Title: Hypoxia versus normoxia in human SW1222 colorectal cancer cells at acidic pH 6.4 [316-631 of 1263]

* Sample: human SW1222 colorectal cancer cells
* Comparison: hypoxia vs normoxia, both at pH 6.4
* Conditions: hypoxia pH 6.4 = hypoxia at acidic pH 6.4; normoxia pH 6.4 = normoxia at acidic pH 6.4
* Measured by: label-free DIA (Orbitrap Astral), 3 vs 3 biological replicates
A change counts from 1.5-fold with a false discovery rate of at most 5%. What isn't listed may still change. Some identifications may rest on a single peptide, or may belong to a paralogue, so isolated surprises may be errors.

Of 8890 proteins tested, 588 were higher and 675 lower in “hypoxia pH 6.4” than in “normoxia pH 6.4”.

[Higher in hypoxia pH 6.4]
PNPLA8: 2.5x, 3/3 agree; KDM4B: 2.5x, 3/3 agree; GSN: 2.5x, 3/3 agree; CLIC5: 2.5x, 3/3 agree; F10: 2.5x, 3/3 agree; CLK3: 2.5x, 3/3 agree; FAP: 2.5x, 3/3 agree; FAM107B: 2.5x, 2/2 agree; MFGE8: 2.5x, 3/3 agree; PLTP: 2.5x, 3/3 agree; MAPK6: 2.5x, 3/3 agree; ANXA9: 2.5x, 3/3 agree; ASAP2: 2.5x, 3/3 agree; ERBB3: 2.5x, 3/3 agree; AOC2: 2.5x, 3/3 agree; KLHDC7A: 2.5x, 3/3 agree; B4GALT5: 2.5x, 3/3 agree.
FLNC: 2.5x, 3/3 agree; FUT3: 2.5x, 3/3 agree; NIBAN2: 2.4x, 3/3 agree; DEGS1: 2.4x, 3/3 agree; NPC1: 2.4x, 3/3 agree; HK2: 2.4x, 3/3 agree; CYP51A1: 2.4x, 3/3 agree; TSPAN8: 2.4x, 3/3 agree; MKNK2: 2.4x, 3/3 agree; TMEM164: 2.4x, 3/3 agree; LRP1: 2.4x, 3/3 agree; ZNF185: 2.4x, 3/3 agree; RARG: 2.4x, 3/3 agree; HID1: 2.4x, 3/3 agree; CDK19: 2.4x, 3/3 agree; ABHD2: 2.4x, 3/3 agree; CD9: 2.4x, 3/3 agree.
TMCC1: 2.4x, 3/3 agree; CPEB4: 2.4x, 3/3 agree; ARID3A: 2.4x, 3/3 agree; PLSCR3: 2.4x, 3/3 agree; SULT2B1: 2.4x, 3/3 agree; MAFK: 2.4x, 3/3 agree; ENDOV: 2.4x, 3/3 agree; GBE1: 2.4x, 3/3 agree; ECM1: 2.3x, 3/3 agree; GTPBP2: 2.3x, 3/3 agree; ECI2: 2.3x, 3/3 agree; RTN2: 2.3x, 3/3 agree; RUSF1: 2.3x, 3/3 agree; PLA2G4B: 2.3x, 3/3 agree; LARP6: 2.3x, 3/3 agree; VILL: 2.3x, 3/3 agree; ANO6: 2.3x, 3/3 agree.
PNPLA2: 2.3x, 3/3 agree; AGPAT2: 2.3x, 3/3 agree; DPY19L1: 2.3x, 3/3 agree; PDK1: 2.3x, 3/3 agree; PJA2: 2.3x, 3/3 agree; IER3IP1: 2.3x, 3/3 agree; PEDS1: 2.3x, 3/3 agree; EFNA1: 2.3x, 3/3 agree; SERPINE2: 2.3x, 3/3 agree; TEAD3: 2.3x, 3/3 agree; PGPEP1: 2.3x, 3/3 agree; RAB4B: 2.3x, 3/3 agree; SUN2: 2.3x, 3/3 agree; CAPS: 2.3x, 3/3 agree; RAPGEFL1: 2.3x, 3/3 agree; STN1: 2.3x, 3/3 agree; RHPN1: 2.3x, 2/2 agree.
CAVIN1: 2.3x, 3/3 agree; SNCG: 2.3x, 3/3 agree; METTL17: 2.3x, 3/3 agree; ALDH3A1: 2.2x, 3/3 agree; ELOVL7: 2.2x, 3/3 agree; HMOX1: 2.2x, 3/3 agree; S100P: 2.2x, 3/3 agree; ALDOC: 2.2x, 3/3 agree; COQ10B: 2.2x, 3/3 agree; PLOD1: 2.2x, 3/3 agree; C3: 2.2x, 3/3 agree; NDFIP1: 2.2x, 3/3 agree; CDCP1: 2.2x, 3/3 agree; PAQR4: 2.2x, 3/3 agree; CLSTN1: 2.2x, 3/3 agree; DEGS2: 2.2x, 3/3 agree; CEACAM1: 2.2x, 3/3 agree.
WIPI1: 2.2x, 3/3 agree; PFKP: 2.2x, 3/3 agree; TMPRSS2: 2.2x, 3/3 agree; LIPH: 2.2x, 3/3 agree; S100A16: 2.2x, 3/3 agree; KHNYN: 2.2x, 3/3 agree; DHRS3: 2.2x, 3/3 agree; KLK10: 2.1x, 3/3 agree; PGM1: 2.1x, 3/3 agree; ERMP1: 2.1x, 3/3 agree; GALNT3: 2.1x, 3/3 agree; CNNM2: 2.1x, 3/3 agree; FBXO2: 2.1x, 3/3 agree; SLC11A2: 2.1x, 3/3 agree; GSTA5: 2.1x, 3/3 agree; SCD: 2.1x, 3/3 agree; CP: 2.1x, 3/3 agree.
AOC1: 2.1x, 3/3 agree; PPL: 2.1x, 3/3 agree; RABAC1: 2.1x, 3/3 agree; TMED3: 2.1x, 3/3 agree; EPB41L1: 2.1x, 3/3 agree; ZNF616: 2.1x, 3/3 agree; PTPRF: 2.1x, 3/3 agree; ARF6: 2.1x, 3/3 agree; CYSRT1: 2.1x, 3/3 agree; GDPD3: 2.1x, 3/3 agree; TDG: 2.1x, 3/3 agree; TUBB1: 2.1x, 3/3 agree; TMEM53: 2.1x, 3/3 agree; CTSS: 2.1x, 3/3 agree; EFEMP1: 2.1x, 3/3 agree; AK3: 2.1x, 3/3 agree; SMAD3: 2.1x, 3/3 agree.
DPP4: 2.1x, 3/3 agree; NID2: 2.1x, 3/3 agree; NGEF: 2x, 3/3 agree; FAM162A: 2x, 3/3 agree; SORL1: 2x, 3/3 agree; ARHGAP29: 2x, 3/3 agree; APOL2: 2x, 3/3 agree; AGRN: 2x, 3/3 agree; SEC14L2: 2x, 3/3 agree; INAVA: 2x, 3/3 agree; NFIL3: 2x, 3/3 agree; ULBP2: 2x, 3/3 agree; ESAM: 2x, 3/3 agree; BMP7: 2x, 3/3 agree; NARF: 2x, 3/3 agree; THBS1: 2x, 3/3 agree; CLEC11A: 2x, 3/3 agree.
COPB2: 2x, 3/3 agree; PRXL2A: 2x, 3/3 agree; PYGL: 2x, 3/3 agree; GRAMD4: 2x, 3/3 agree; ADCY6: 2x, 3/3 agree; C4A: 2x, 3/3 agree; BTG1: 2x, 3/3 agree; CEACAM5: 2x, 3/3 agree; JUN: 2x, 3/3 agree; PDXK: 2x, 3/3 agree; CCDC120: 2x, 3/3 agree; ACOX1: 2x, 3/3 agree; FERMT2: 2x, 3/3 agree; ZNF654: 2x, 3/3 agree; CORO2A: 2x, 3/3 agree; RALGPS2: 2x, 3/3 agree; FAM83E: 2x, 3/3 agree.
ESYT2: 2x, 3/3 agree; MAFF: 1.9x, 3/3 agree; QPCTL: 1.9x, 3/3 agree; ATP11B: 1.9x, 3/3 agree; NPNT: 1.9x, 3/3 agree.

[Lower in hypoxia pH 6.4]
SENP6: 2.8x, 3/3 agree; SIVA1: 2.8x, 3/3 agree; ZRANB3: 2.8x, 3/3 agree; ZNF428: 2.8x, 3/3 agree; MCRIP2: 2.8x, 3/3 agree; SLC38A1: 2.8x, 3/3 agree; TRABD2A: 2.8x, 3/3 agree; CDK4: 2.8x, 3/3 agree; CDCA5: 2.8x, 3/3 agree; DYNC2I2: 2.8x, 2/2 agree; KIAA0586: 2.8x, 2/2 agree; C16orf87: 2.8x, 3/3 agree; MTFR2: 2.8x, 3/3 agree; RUNX1: 2.8x, 3/3 agree; SOAT1: 2.8x, 3/3 agree; FAM111B: 2.7x, 3/3 agree; USP1: 2.7x, 3/3 agree; KNSTRN: 2.7x, 3/3 agree; NRXN3: 2.7x, 3/3 agree.
CASP2: 2.7x, 3/3 agree; FIRRM: 2.7x, 3/3 agree; RNF169: 2.7x, 3/3 agree; RPUSD4: 2.7x, 3/3 agree; MPHOSPH9: 2.7x, 2/2 agree; ZNF639: 2.7x, 3/3 agree; TCF12: 2.7x, 3/3 agree; TPX2: 2.7x, 3/3 agree; AURKB: 2.7x, 3/3 agree; RAD54B: 2.7x, 3/3 agree; CYP24A1: 2.7x, 3/3 agree; IPO8: 2.7x, 3/3 agree; POLR3K: 2.7x, 3/3 agree; POLK: 2.6x, 3/3 agree; CCNA2: 2.6x, 3/3 agree; POLQ: 2.6x, 3/3 agree; NCAPD3: 2.6x, 3/3 agree; TIMM17A: 2.6x, 2/2 agree; DCDC2: 2.6x, 3/3 agree.
TCHP: 2.6x, 3/3 agree; CIZ1: 2.6x, 3/3 agree; NES: 2.6x, 3/3 agree; TMEM250: 2.6x, 3/3 agree; NOP53: 2.6x, 3/3 agree; FAR1: 2.6x, 3/3 agree; PRAP1: 2.6x, 2/2 agree; TBX3: 2.6x, 3/3 agree; GLUL: 2.6x, 2/2 agree; TRIM26: 2.6x, 3/3 agree; CDC25C: 2.6x, 3/3 agree; CTNNAL1: 2.6x, 3/3 agree; KPNA7: 2.6x, 2/2 agree; RECQL4: 2.6x, 3/3 agree; SLC39A6: 2.6x, 3/3 agree; TESC: 2.5x, 3/3 agree; TRMO: 2.5x, 3/3 agree; SELENON: 2.5x, 3/3 agree; MGMT: 2.5x, 3/3 agree.
IFT74: 2.5x, 3/3 agree; CKS2: 2.5x, 3/3 agree; TCF3: 2.5x, 3/3 agree; SSX2IP: 2.5x, 3/3 agree; FOXRED2: 2.5x, 3/3 agree; FBRSL1: 2.5x, 3/3 agree; NDC80: 2.5x, 3/3 agree; CD320: 2.5x, 3/3 agree; GLRX2: 2.5x, 3/3 agree; RFX7: 2.5x, 3/3 agree; ASH1L: 2.5x, 3/3 agree; CCDC86: 2.5x, 3/3 agree; DHFR: 2.5x, 3/3 agree; REV1: 2.5x, 2/2 agree; CFAP97: 2.5x, 3/3 agree; RCHY1: 2.4x, 3/3 agree; RIF1: 2.4x, 3/3 agree; BLM: 2.4x, 3/3 agree; C1orf198: 2.4x, 3/3 agree.
NGRN: 2.4x, 3/3 agree; CLNS1A: 2.4x, 3/3 agree; KLHL11: 2.4x, 3/3 agree; SUPT20H: 2.4x, 3/3 agree; ZCCHC2: 2.4x, 2/2 agree; NAF1: 2.4x, 3/3 agree; MEX3D: 2.4x, 3/3 agree; LIAT1: 2.4x, 3/3 agree; HIRIP3: 2.4x, 3/3 agree; LARP4: 2.4x, 3/3 agree; TRUB2: 2.4x, 3/3 agree; PAQR8: 2.4x, 3/3 agree; PRELID1: 2.4x, 3/3 agree; BORA: 2.4x, 3/3 agree; RRM2: 2.4x, 3/3 agree; NUAK2: 2.4x, 2/2 agree; BUD23: 2.4x, 3/3 agree; AGGF1: 2.4x, 3/3 agree; NSD2: 2.4x, 3/3 agree.
CFTR: 2.4x, 3/3 agree; MRTFA: 2.4x, 3/3 agree; TSPYL1: 2.4x, 3/3 agree; MAP7D3: 2.4x, 3/3 agree; BRIP1: 2.4x, 3/3 agree; DDX28: 2.4x, 3/3 agree; CENPQ: 2.3x, 3/3 agree; KLF16: 2.3x, 3/3 agree; NOSIP: 2.3x, 3/3 agree; MTMR4: 2.3x, 3/3 agree; VDR: 2.3x, 3/3 agree; IFT122: 2.3x, 3/3 agree; CDC6: 2.3x, 3/3 agree; ETS2: 2.3x, 3/3 agree; KIAA1958: 2.3x, 2/2 agree; RBL1: 2.3x, 3/3 agree; TGFBR2: 2.3x, 3/3 agree; BCL11A: 2.3x, 3/3 agree; KIAA0753: 2.3x, 2/2 agree.
FMNL3: 2.3x, 3/3 agree; GTPBP8: 2.3x, 3/3 agree; CKAP2: 2.3x, 3/3 agree; TRIM37: 2.3x, 3/3 agree; ZNF277: 2.3x, 3/3 agree; DNMT1: 2.3x, 3/3 agree; HMG20B: 2.3x, 3/3 agree; NSA2: 2.3x, 3/3 agree; NEO1: 2.3x, 3/3 agree; PSRC1: 2.3x, 3/3 agree; ZNF644: 2.3x, 3/3 agree; KIF11: 2.3x, 3/3 agree; TMEM237: 2.3x, 3/3 agree; SMYD4: 2.3x, 3/3 agree; POLE3: 2.3x, 3/3 agree; UBE2A: 2.3x, 3/3 agree; ARHGEF39: 2.3x, 3/3 agree; PHLPP1: 2.3x, 3/3 agree; FBXL6: 2.3x, 3/3 agree.
SMTN: 2.3x, 3/3 agree; GEN1: 2.3x, 3/3 agree; GNL3L: 2.3x, 3/3 agree; DUT: 2.3x, 3/3 agree; FSD1L: 2.3x, 3/3 agree; AURKA: 2.3x, 3/3 agree; CEP57: 2.3x, 3/3 agree; MTCL1: 2.3x, 3/3 agree; OBI1: 2.3x, 3/3 agree; CHST14: 2.3x, 3/3 agree; LRIG1: 2.3x, 3/3 agree; NUF2: 2.3x, 3/3 agree; ZNF771: 2.2x, 3/3 agree; HMMR: 2.2x, 3/3 agree; TINF2: 2.2x, 3/3 agree; ENTR1: 2.2x, 3/3 agree; SRSF8: 2.2x, 3/3 agree; SPAG5: 2.2x, 3/3 agree; FLVCR1: 2.2x, 3/3 agree.
PRR11: 2.2x, 3/3 agree; GATA6: 2.2x, 3/3 agree; TICRR: 2.2x, 3/3 agree; TEDC1: 2.2x, 3/3 agree; PPP1R35: 2.2x, 3/3 agree; FSAF1: 2.2x, 3/3 agree.